5574048 (RRM domain-containing protein), Aedes aegypti

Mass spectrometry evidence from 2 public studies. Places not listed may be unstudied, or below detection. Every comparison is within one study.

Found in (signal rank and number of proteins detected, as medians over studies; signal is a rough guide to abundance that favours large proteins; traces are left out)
- testis (Aedes aegypti with Wolbachia pipientis) | rank 660 of 2400 (1 study)
- Aag-2 cells (Aedes aegypti with Chikungunya virus) | rank 550 of 1300 (1 study)
- Aag-2 cells | rank 600 of 1400 (1 study)

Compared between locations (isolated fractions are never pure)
- Aedes aegypti | early embryo vs testis | quantified only in testis (n=3)